**Homo sapiens CLCNKB (Chloride channel protein ClC-Kb)**

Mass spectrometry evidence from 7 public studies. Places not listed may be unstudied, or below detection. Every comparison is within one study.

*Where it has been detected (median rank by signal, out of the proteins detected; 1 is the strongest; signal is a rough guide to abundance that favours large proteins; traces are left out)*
- kidney tubulointerstitium; #2800 of 6800 (1 study)
- kidney cortex; #2700 of 6200 (1 study)
- kidney tubules; #3200 of 5000 (1 study)
- Jurkat cells; #4200 of 8300 (2 studies, 3300 to 5100)
- A431 cells; #5100 of 7900 (1 study)
- NCI-H2030 cells; #5100 of 7900 (1 study)

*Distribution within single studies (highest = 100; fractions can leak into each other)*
- Jurkat cells 100, A431 cells 43, NCI-H2030 cells 41, K562 cells 33, down to NCI-H1975 cells 18

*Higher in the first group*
- ancestral SARS-CoV-2 (3 days) vs UV-inactivated ancestral virus — human Calu-3 lung adenocarcinoma cells — 2-fold (n=3)
- ancestral SARS-CoV-2 (3 days) vs not infected — human Calu-3 lung adenocarcinoma cells — 2-fold (n=3)
- alpha variant SARS-CoV-2 (3 days) vs not infected — human Calu-3 lung adenocarcinoma cells — 2.1-fold (n=3)
- IFN-γ (24 h) vs no IFN-γ, both with PTP4A1 siRNA — human NCI-H1944 lung adenocarcinoma cells — 2.9-fold (n=3)
- IFN-γ (48 h) vs no IFN-γ, both with PTP4A1 siRNA — human NCI-H1944 lung adenocarcinoma cells — 2.6-fold (n=3)